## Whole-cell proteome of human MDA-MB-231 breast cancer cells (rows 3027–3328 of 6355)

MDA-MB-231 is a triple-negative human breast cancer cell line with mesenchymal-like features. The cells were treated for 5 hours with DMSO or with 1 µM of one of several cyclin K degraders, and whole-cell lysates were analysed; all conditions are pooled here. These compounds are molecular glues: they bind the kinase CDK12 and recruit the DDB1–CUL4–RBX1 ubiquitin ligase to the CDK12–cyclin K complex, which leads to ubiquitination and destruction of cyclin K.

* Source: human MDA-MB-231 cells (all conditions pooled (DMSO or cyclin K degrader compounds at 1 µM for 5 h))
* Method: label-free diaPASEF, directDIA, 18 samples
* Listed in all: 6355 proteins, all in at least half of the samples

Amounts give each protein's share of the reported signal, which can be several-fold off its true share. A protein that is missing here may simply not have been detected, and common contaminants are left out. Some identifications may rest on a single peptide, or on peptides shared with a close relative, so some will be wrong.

| rank | symbol | description | amount (ppm) |
| --- | --- | --- | --- |
| 3027 | UXS1 | UDP-glucuronic acid decarboxylase 1 | 48 |
| 3028 | BCL7B | B-cell CLL/lymphoma 7 protein family member B | 48 |
| 3029 | UBL4A | Ubiquitin-like protein 4A | 48 |
| 3030 | CLGN | Calmegin | 48 |
| 3031 | FUT8 | Alpha-(1,6)-fucosyltransferase | 48 |
| 3032 | FOXP1 | Forkhead box protein P1 | 48 |
| 3033 | NDUFA5 | NADH dehydrogenase [ubiquinone] 1 alpha subcomplex subunit 5 | 48 |
| 3034 | DNAJB4 | DnaJ homolog subfamily B member 4 | 48 |
| 3035 | NCAPD3 | Condensin-2 complex subunit D3 | 48 |
| 3036 | YTHDC1 | YTH domain-containing protein 1 | 48 |
| 3037 | ITSN1 | Intersectin-1 | 48 |
| 3038 | MAPKAPK2 | MAP kinase-activated protein kinase 2 | 48 |
| 3039 | TRMT1L | tRNA (guanine(27)-N(2))-dimethyltransferase | 48 |
| 3040 | DOHH | Deoxyhypusine hydroxylase | 48 |
| 3041 | HMGCS1 | Hydroxymethylglutaryl-CoA synthase, cytoplasmic | 48 |
| 3042 | COMMD3 | COMM domain-containing protein 3 | 48 |
| 3043 | TFIP11 | Tuftelin-interacting protein 11 | 48 |
| 3044 | HACL1 | 2-hydroxyacyl-CoA lyase 1 | 48 |
| 3045 | ZMYND8 | MYND-type zinc finger-containing chromatin reader ZMYND8 | 48 |
| 3046 | GNL2 | Nucleolar GTP-binding protein 2 | 48 |
| 3047 | SPAG7 | Sperm-associated antigen 7 | 48 |
| 3048 | ALDH6A1 | Methylmalonate-semialdehyde/malonate-semialdehyde dehydrogenase [acylating], mitochondrial | 48 |
| 3049 | CMC2 | COX assembly mitochondrial protein 2 homolog | 47 |
| 3050 | WAC | WW domain-containing adapter protein with coiled-coil | 47 |
| 3051 | TBC1D12 | TBC1 domain family member 12 | 47 |
| 3052 | AGO1 | Protein argonaute-1 | 47 |
| 3053 | RBM12B | RNA-binding protein 12B | 47 |
| 3054 | ARK2N | Protein ARK2N | 47 |
| 3055 | WDFY1 | WD repeat and FYVE domain-containing protein 1 | 47 |
| 3056 | SCYL2 | SCY1-like protein 2 | 47 |
| 3057 | KIF4A | Chromosome-associated kinesin KIF4A | 47 |
| 3058 | PNO1 | RNA-binding protein PNO1 | 47 |
| 3059 | PALS2 | Protein PALS2 | 47 |
| 3060 | LYST | Lysosomal-trafficking regulator | 47 |
| 3061 | WASF2 | Actin-binding protein WASF2 | 47 |
| 3062 | CA13 | Carbonic anhydrase 13 | 47 |
| 3063 | MRPL19 | Large ribosomal subunit protein bL19m | 47 |
| 3064 | COMMD9 | COMM domain-containing protein 9 | 47 |
| 3065 | SAMD9 | Sterile alpha motif domain-containing protein 9 | 47 |
| 3066 | TMED1 | Transmembrane emp24 domain-containing protein 1 | 47 |
| 3067 | AK3 | GTP:AMP phosphotransferase AK3, mitochondrial | 47 |
| 3068 | SNX17 | Sorting nexin-17 | 47 |
| 3069 | SCAMP1 | Secretory carrier-associated membrane protein 1 | 47 |
| 3070 | TRIM33 | E3 ubiquitin-protein ligase TRIM33 | 47 |
| 3071 | CEP97 | Centrosomal protein of 97 kDa | 47 |
| 3072 | INPPL1 | Phosphatidylinositol 3,4,5-trisphosphate 5-phosphatase 2 | 47 |
| 3073 | ARFGEF2 | Brefeldin A-inhibited guanine nucleotide-exchange protein 2 | 47 |
| 3074 | GNL1 | Guanine nucleotide-binding protein-like 1 | 47 |
| 3075 | TSEN15 | tRNA-splicing endonuclease subunit Sen15 | 47 |
| 3076 | IDH3G | Isocitrate dehydrogenase [NAD] subunit gamma, mitochondrial | 46 |
| 3077 | PI4K2A | Phosphatidylinositol 4-kinase type 2-alpha | 46 |
| 3078 | SGSH | N-sulphoglucosamine sulphohydrolase | 46 |
| 3079 | ASPSCR1 | Tether containing UBX domain for GLUT4 | 46 |
| 3080 | RRAGC | Ras-related GTP-binding protein C | 46 |
| 3081 | EIF2D | Eukaryotic translation initiation factor 2D | 46 |
| 3082 | RBFOX2 | RNA binding protein fox-1 homolog 2 | 46 |
| 3083 | ASH2L | Set1/Ash2 histone methyltransferase complex subunit ASH2 | 46 |
| 3084 | TMEM97 | Sigma intracellular receptor 2 | 46 |
| 3085 | INTS7 | Integrator complex subunit 7 | 46 |
| 3086 | PRPF38B | Pre-mRNA-splicing factor 38B | 46 |
| 3087 | SMCHD1 | Structural maintenance of chromosomes flexible hinge domain-containing protein 1 | 46 |
| 3088 | TCAF1 | TRPM8 channel-associated factor 1 | 46 |
| 3089 | PRCP | Lysosomal Pro-X carboxypeptidase | 46 |
| 3090 | ZFP36L1 | mRNA decay activator protein ZFP36L1 | 46 |
| 3091 | AIFM2 | Ferroptosis suppressor protein 1 | 46 |
| 3092 | PM20D2 | Xaa-Arg dipeptidase | 46 |
| 3093 | PTCD3 | Small ribosomal subunit protein mS39 | 46 |
| 3094 | URM1 | Ubiquitin-related modifier 1 | 46 |
| 3095 | GFM1 | Elongation factor G, mitochondrial | 46 |
| 3096 | DNAJA3 | DnaJ homolog subfamily A member 3, mitochondrial | 46 |
| 3097 | UNG | Uracil-DNA glycosylase | 46 |
| 3098 | TDP1 | Tyrosyl-DNA phosphodiesterase 1 | 46 |
| 3099 | DDX10 | Probable ATP-dependent RNA helicase DDX10 | 46 |
| 3100 | ARL8A | ADP-ribosylation factor-like protein 8A | 46 |
| 3101 | VPS11 | Vacuolar protein sorting-associated protein 11 homolog | 46 |
| 3102 | VAMP7 | Vesicle-associated membrane protein 7 | 46 |
| 3103 | WDR70 | WD repeat-containing protein 70 | 46 |
| 3104 | LIPA | Lysosomal acid lipase/cholesteryl ester hydrolase | 45 |
| 3105 | NSD2 | Histone-lysine N-methyltransferase NSD2 | 45 |
| 3106 | AK6 | Adenylate kinase isoenzyme 6 | 45 |
| 3107 | LYRM7 | Complex III assembly factor LYRM7 | 45 |
| 3108 | AKT1S1 | Proline-rich AKT1 substrate 1 | 45 |
| 3109 | TEX10 | Testis-expressed protein 10 | 45 |
| 3110 | STAT5A | Signal transducer and activator of transcription 5A | 45 |
| 3111 | CTTNBP2NL | CTTNBP2 N-terminal-like protein | 45 |
| 3112 | GCSH | Glycine cleavage system H protein, mitochondrial | 45 |
| 3113 | SLC39A10 | Zinc transporter ZIP10 | 45 |
| 3114 | GPX4 | Phospholipid hydroperoxide glutathione peroxidase GPX4 | 45 |
| 3115 | POTEF | POTE ankyrin domain family member F | 45 |
| 3116 | PCF11 | Pre-mRNA cleavage complex 2 protein Pcf11 | 45 |
| 3117 | TAOK3 | Serine/threonine-protein kinase TAO3 | 45 |
| 3118 | RNF2 | E3 ubiquitin-protein ligase RING2 | 45 |
| 3119 | AKT1 | RAC-alpha serine/threonine-protein kinase | 45 |
| 3120 | DARS2 | Aspartate--tRNA ligase, mitochondrial | 45 |
| 3121 | RWDD1 | RWD domain-containing protein 1 | 45 |
| 3122 | EXOC6 | Exocyst complex component 6 | 45 |
| 3123 | CCDC22 | Coiled-coil domain-containing protein 22 | 45 |
| 3124 | Q6ZSR9 | Uncharacterized protein FLJ45252 | 45 |
| 3125 | TTK | Dual specificity protein kinase TTK | 45 |
| 3126 | YIPF3 | Protein YIPF3 | 45 |
| 3127 | GPHN | Gephyrin | 45 |
| 3128 | MTHFD2 | Bifunctional methylenetetrahydrofolate dehydrogenase/cyclohydrolase, mitochondrial | 45 |
| 3129 | ENDOD1 | Endonuclease domain-containing 1 protein | 45 |
| 3130 | AGK | Acylglycerol kinase, mitochondrial | 45 |
| 3131 | HAUS6 | HAUS augmin-like complex subunit 6 | 45 |
| 3132 | GABPA | GA-binding protein alpha chain | 45 |
| 3133 | GLMP | Glycosylated lysosomal membrane protein | 45 |
| 3134 | CIP2A | Protein CIP2A | 45 |
| 3135 | PARN | Poly(A)-specific ribonuclease PARN | 45 |
| 3136 | SPOUT1 | 28S rRNA (uridine-N(3))-methyltransferase | 45 |
| 3137 | NDUFA13 | NADH dehydrogenase [ubiquinone] 1 alpha subcomplex subunit 13 | 45 |
| 3138 | TOM1L1 | TOM1-like protein 1 | 45 |
| 3139 | TMEM167A | Protein kish-A | 45 |
| 3140 | PSME3IP1 | PSME3-interacting protein | 45 |
| 3141 | ISY1 | Pre-mRNA-splicing factor ISY1 homolog | 45 |
| 3142 | OSTC | Oligosaccharyltransferase complex subunit OSTC | 44 |
| 3143 | FLYWCH2 | FLYWCH family member 2 | 44 |
| 3144 | RABL6 | Rab-like protein 6 | 44 |
| 3145 | TSSC4 | U5 small nuclear ribonucleoprotein TSSC4 | 44 |
| 3146 | CNOT11 | CCR4-NOT transcription complex subunit 11 | 44 |
| 3147 | ARGLU1 | Arginine and glutamate-rich protein 1 | 44 |
| 3148 | EXOC4 | Exocyst complex component 4 | 44 |
| 3149 | CASP7 | Caspase-7 | 44 |
| 3150 | PTPRJ | Receptor-type tyrosine-protein phosphatase eta | 44 |
| 3151 | CHMP1A | Charged multivesicular body protein 1a | 44 |
| 3152 | MGAT1 | Alpha-1,3-mannosyl-glycoprotein 2-beta-N-acetylglucosaminyltransferase | 44 |
| 3153 | STEEP1 | STING ER exit protein | 44 |
| 3154 | MRPL50 | Large ribosomal subunit protein mL50 | 44 |
| 3155 | HACD3 | Very-long-chain (3R)-3-hydroxyacyl-CoA dehydratase 3 | 44 |
| 3156 | IST1 | IST1 homolog | 44 |
| 3157 | ADAMTS14 | A disintegrin and metalloproteinase with thrombospondin motifs 14 | 44 |
| 3158 | IDH3B | Isocitrate dehydrogenase [NAD] subunit beta, mitochondrial | 44 |
| 3159 | ERGIC1 | Endoplasmic reticulum-Golgi intermediate compartment protein 1 | 44 |
| 3160 | EMP3 | Epithelial membrane protein 3 | 44 |
| 3161 | ZC3H11A | Zinc finger CCCH domain-containing protein 11A | 44 |
| 3162 | POP1 | Ribonucleases P/MRP protein subunit POP1 | 44 |
| 3163 | RAB11FIP1 | Rab11 family-interacting protein 1 | 44 |
| 3164 | USP19 | Ubiquitin carboxyl-terminal hydrolase 19 | 44 |
| 3165 | GCA | Grancalcin | 44 |
| 3166 | NCK1 | SH2/SH3 adapter protein NCK1 | 44 |
| 3167 | CGGBP1 | CGG triplet repeat-binding protein 1 | 44 |
| 3168 | MKRN2 | E3 ubiquitin-protein ligase makorin-2 | 44 |
| 3169 | ARHGEF7 | Rho guanine nucleotide exchange factor 7 | 44 |
| 3170 | TEX264 | Testis-expressed protein 264 | 44 |
| 3171 | APOBEC3B | DNA dC->dU-editing enzyme APOBEC-3B | 44 |
| 3172 | RUFY2 | RUN and FYVE domain-containing protein 2 | 44 |
| 3173 | ZC3HAV1L | Zinc finger CCCH-type antiviral protein 1-like | 44 |
| 3174 | APBB2 | Amyloid beta precursor protein binding family B member 2 | 44 |
| 3175 | ATP6V1F | V-type proton ATPase subunit F | 44 |
| 3176 | SACM1L | Phosphatidylinositol-3-phosphatase SAC1 | 44 |
| 3177 | TRNT1 | CCA tRNA nucleotidyltransferase 1, mitochondrial | 44 |
| 3178 | PLXNB2 | Plexin-B2 | 44 |
| 3179 | AIDA | Axin interactor, dorsalization-associated protein | 44 |
| 3180 | GLS | Glutaminase kidney isoform, mitochondrial | 44 |
| 3181 | ZMAT2 | Zinc finger matrin-type protein 2 | 44 |
| 3182 | EXOC5 | Exocyst complex component 5 | 44 |
| 3183 | TVP23C/TVP23B | Golgi apparatus membrane protein TVP23 homolog C | 44 |
| 3184 | MRPL20 | Large ribosomal subunit protein bL20m | 44 |
| 3185 | PRPF38A | Pre-mRNA-splicing factor 38A | 44 |
| 3186 | NXT1 | NTF2-related export protein 1 | 44 |
| 3187 | PIK3C3 | Phosphatidylinositol 3-kinase catalytic subunit type 3 | 44 |
| 3188 | CAMK2G | Calcium/calmodulin-dependent protein kinase type II subunit gamma | 44 |
| 3189 | COPRS | Coordinator of PRMT5 and differentiation stimulator | 44 |
| 3190 | TEAD1 | Transcriptional enhancer factor TEF-1 | 44 |
| 3191 | ENPP1 | Ectonucleotide pyrophosphatase/phosphodiesterase family member 1 | 43 |
| 3192 | STRN | Striatin | 43 |
| 3193 | NUDT4 | Diphosphoinositol polyphosphate phosphohydrolase 2 | 43 |
| 3194 | PMPCA | Mitochondrial-processing peptidase subunit alpha | 43 |
| 3195 | ESAM | Endothelial cell-selective adhesion molecule | 43 |
| 3196 | CD46 | Membrane cofactor protein | 43 |
| 3197 | PPWD1 | Peptidylprolyl isomerase domain and WD repeat-containing protein 1 | 43 |
| 3198 | DNAAF10 | Dynein axonemal assembly factor 10 | 43 |
| 3199 | DHCR7 | 7-dehydrocholesterol reductase | 43 |
| 3200 | LSM5 | U6 snRNA-associated Sm-like protein LSm5 | 43 |
| 3201 | NMI | N-myc-interactor | 43 |
| 3202 | TMOD2 | Tropomodulin-2 | 43 |
| 3203 | TOE1 | Target of EGR1 protein 1 | 43 |
| 3204 | IFI35 | Interferon-induced 35 kDa protein | 43 |
| 3205 | GNB1L | Guanine nucleotide-binding protein subunit beta-like protein 1 | 43 |
| 3206 | UBE2R2 | Ubiquitin-conjugating enzyme E2 R2 | 43 |
| 3207 | BAIAP2L1 | BAR/IMD domain-containing adapter protein 2-like 1 | 43 |
| 3208 | ARPP19 | cAMP-regulated phosphoprotein 19 | 43 |
| 3209 | USP24 | Ubiquitin carboxyl-terminal hydrolase 24 | 43 |
| 3210 | MRPS10 | Small ribosomal subunit protein uS10m | 43 |
| 3211 | COIL | Coilin | 43 |
| 3212 | KNL1 | Outer kinetochore KNL1 complex subunit KNL1 | 43 |
| 3213 | TERF2IP | Telomeric repeat-binding factor 2-interacting protein 1 | 43 |
| 3214 | SPAG5 | Sperm-associated antigen 5 | 43 |
| 3215 | ZNHIT2 | Zinc finger HIT domain-containing protein 2 | 43 |
| 3216 | PROCR | Endothelial protein C receptor | 43 |
| 3217 | PUM2 | Pumilio homolog 2 | 43 |
| 3218 | SDF4 | 45 kDa calcium-binding protein | 43 |
| 3219 | NEDD1 | Protein NEDD1 | 43 |
| 3220 | ENAH | Protein enabled homolog | 43 |
| 3221 | PHLDB2 | Pleckstrin homology-like domain family B member 2 | 43 |
| 3222 | IWS1 | Protein IWS1 homolog | 43 |
| 3223 | MRPS30 | Large ribosomal subunit protein mL65 | 43 |
| 3224 | PYCR3 | Pyrroline-5-carboxylate reductase 3 | 43 |
| 3225 | ETHE1 | Persulfide dioxygenase ETHE1, mitochondrial | 43 |
| 3226 | DNPH1 | 5-hydroxymethyl-dUMP N-hydrolase | 43 |
| 3227 | BST2 | Bone marrow stromal antigen 2 | 43 |
| 3228 | MRPL47 | Large ribosomal subunit protein uL29m | 43 |
| 3229 | COG1 | Conserved oligomeric Golgi complex subunit 1 | 43 |
| 3230 | DHX16 | Pre-mRNA-splicing factor ATP-dependent RNA helicase DHX16 | 43 |
| 3231 | CEP55 | Centrosomal protein of 55 kDa | 43 |
| 3232 | UBE2B | Ubiquitin-conjugating enzyme E2 B | 43 |
| 3233 | LRRC40 | Leucine-rich repeat-containing protein 40 | 42 |
| 3234 | CERT1 | Ceramide transfer protein | 42 |
| 3235 | TATDN1 | Deoxyribonuclease TATDN1 | 42 |
| 3236 | NPC1 | NPC intracellular cholesterol transporter 1 | 42 |
| 3237 | CKS2 | Cyclin-dependent kinases regulatory subunit 2 | 42 |
| 3238 | HIGD1A | HIG1 domain family member 1A, mitochondrial | 42 |
| 3239 | CDKAL1 | Threonylcarbamoyladenosine tRNA methylthiotransferase | 42 |
| 3240 | POLDIP2 | Polymerase delta-interacting protein 2 | 42 |
| 3241 | IMUP | Immortalization up-regulated protein | 42 |
| 3242 | JUND | Transcription factor JunD | 42 |
| 3243 | ENSA | Alpha-endosulfine | 42 |
| 3244 | PPM1B | Protein phosphatase 1B | 42 |
| 3245 | INTS3 | Integrator complex subunit 3 | 42 |
| 3246 | NPTN | Neuroplastin | 42 |
| 3247 | JPH1 | Junctophilin-1 | 42 |
| 3248 | SNX8 | Sorting nexin-8 | 42 |
| 3249 | BASP1 | Brain acid soluble protein 1 | 42 |
| 3250 | MED4 | Mediator of RNA polymerase II transcription subunit 4 | 42 |
| 3251 | SRXN1 | Sulfiredoxin-1 | 42 |
| 3252 | TBC1D23 | TBC1 domain family member 23 | 42 |
| 3253 | FAR1 | Fatty acyl-CoA reductase 1 | 42 |
| 3254 | BIN1 | Myc box-dependent-interacting protein 1 | 42 |
| 3255 | INCENP | Inner centromere protein | 42 |
| 3256 | MCCC2 | Methylcrotonoyl-CoA carboxylase beta chain, mitochondrial | 42 |
| 3257 | CHAF1A | Chromatin assembly factor 1 subunit A | 42 |
| 3258 | NFYA | Nuclear transcription factor Y subunit alpha | 42 |
| 3259 | STAU2 | Double-stranded RNA-binding protein Staufen homolog 2 | 42 |
| 3260 | ZC3HC1 | Zinc finger C3HC-type protein 1 | 42 |
| 3261 | CD274 | Programmed cell death 1 ligand 1 | 42 |
| 3262 | ARL6IP1 | ADP-ribosylation factor-like protein 6-interacting protein 1 | 42 |
| 3263 | RRP12 | RRP12-like protein | 42 |
| 3264 | FKBP15 | FK506-binding protein 15 | 42 |
| 3265 | GALM | Galactose mutarotase | 42 |
| 3266 | FRMD6 | FERM domain-containing protein 6 | 42 |
| 3267 | CISD1 | CDGSH iron-sulfur domain-containing protein 1 | 42 |
| 3268 | LIG3 | DNA ligase 3 | 42 |
| 3269 | SLC31A1 | High affinity copper uptake protein 1 | 42 |
| 3270 | CIAO2B | Cytosolic iron-sulfur assembly component 2B | 42 |
| 3271 | RIOK1 | Serine/threonine-protein kinase RIO1 | 42 |
| 3272 | QTRT2 | Queuine tRNA-ribosyltransferase accessory subunit 2 | 42 |
| 3273 | MIEN1 | Migration and invasion enhancer 1 | 42 |
| 3274 | GOLM1 | Golgi membrane protein 1 | 42 |
| 3275 | CSNK1D | Casein kinase I isoform delta | 41 |
| 3276 | TMA7 | Translation machinery-associated protein 7 | 41 |
| 3277 | PHC3 | Polyhomeotic-like protein 3 | 41 |
| 3278 | HSPA2 | Heat shock-related 70 kDa protein 2 | 41 |
| 3279 | UBA5 | Ubiquitin-like modifier-activating enzyme 5 | 41 |
| 3280 | SYNJ2BP | Synaptojanin-2-binding protein | 41 |
| 3281 | AHR | Aryl hydrocarbon receptor | 41 |
| 3282 | MLH1 | DNA mismatch repair protein Mlh1 | 41 |
| 3283 | NEXN | Nexilin | 41 |
| 3284 | NDUFS5 | NADH dehydrogenase [ubiquinone] iron-sulfur protein 5 | 41 |
| 3285 | FN3KRP | Ketosamine-3-kinase | 41 |
| 3286 | DYNLL2 | Dynein light chain 2, cytoplasmic | 41 |
| 3287 | CHMP1B | Charged multivesicular body protein 1b | 41 |
| 3288 | POR | NADPH--cytochrome P450 reductase | 41 |
| 3289 | CRYBG1 | Beta/gamma crystallin domain-containing protein 1 | 41 |
| 3290 | STRN4 | Striatin-4 | 41 |
| 3291 | ZNF326 | DBIRD complex subunit ZNF326 | 41 |
| 3292 | BABAM2 | BRISC and BRCA1-A complex member 2 | 41 |
| 3293 | ABRAXAS2 | BRISC complex subunit Abraxas 2 | 41 |
| 3294 | CSTF2T | Cleavage stimulation factor subunit 2 tau variant | 41 |
| 3295 | SPECC1L | Cytospin-A | 41 |
| 3296 | LYPLA2 | Acyl-protein thioesterase 2 | 41 |
| 3297 | SUCLA2 | Succinate--CoA ligase [ADP-forming] subunit beta, mitochondrial | 41 |
| 3298 | NUDT9 | ADP-ribose pyrophosphatase, mitochondrial | 41 |
| 3299 | CSRP2 | Cysteine and glycine-rich protein 2 | 41 |
| 3300 | REPS1 | RalBP1-associated Eps domain-containing protein 1 | 41 |
| 3301 | PIP4K2B | Phosphatidylinositol 5-phosphate 4-kinase type-2 beta | 41 |
| 3302 | SPC25 | Kinetochore protein Spc25 | 41 |
| 3303 | CRLF3 | Cytokine receptor-like factor 3 | 41 |
| 3304 | OASL | 2'-5'-oligoadenylate synthase-like protein | 41 |
| 3305 | ACOT2/ACOT1 | Acyl-coenzyme A thioesterase 2, mitochondrial | 41 |
| 3306 | ATP2C1 | Calcium-transporting ATPase type 2C member 1 | 41 |
| 3307 | NT5C | 5'(3')-deoxyribonucleotidase, cytosolic type | 41 |
| 3308 | INTS13 | Integrator complex subunit 13 | 41 |
| 3309 | SYNGR2 | Synaptogyrin-2 | 41 |
| 3310 | SIK3 | Serine/threonine-protein kinase SIK3 | 41 |
| 3311 | FHL1 | Four and a half LIM domains protein 1 | 41 |
| 3312 | POLE4 | DNA polymerase epsilon subunit 4 | 41 |
| 3313 | CHML | Rab proteins geranylgeranyltransferase component A 2 | 41 |
| 3314 | DCAF13 | DDB1- and CUL4-associated factor 13 | 41 |
| 3315 | CAAP1 | Caspase activity and apoptosis inhibitor 1 | 41 |
| 3316 | MAP4K4 | Mitogen-activated protein kinase kinase kinase kinase 4 | 41 |
| 3317 | CHEK1 | Serine/threonine-protein kinase Chk1 | 41 |
| 3318 | TXNIP | Thioredoxin-interacting protein | 41 |
| 3319 | WDR6 | tRNA (34-2'-O)-methyltransferase regulator WDR6 | 41 |
| 3320 | SDF2L1 | Stromal cell-derived factor 2-like protein 1 | 41 |
| 3321 | TTI1 | TELO2-interacting protein 1 homolog | 41 |
| 3322 | PNKP | Bifunctional polynucleotide phosphatase/kinase | 41 |
| 3323 | ACP2 | Lysosomal acid phosphatase | 41 |
| 3324 | CALB2 | Calretinin | 41 |
| 3325 | NDUFS1 | NADH-ubiquinone oxidoreductase 75 kDa subunit, mitochondrial | 41 |
| 3326 | CEP44 | Centrosomal protein of 44 kDa | 41 |
| 3327 | MRPL44 | Large ribosomal subunit protein mL44 | 41 |
| 3328 | CLIC3 | Chloride intracellular channel protein 3 | 41 |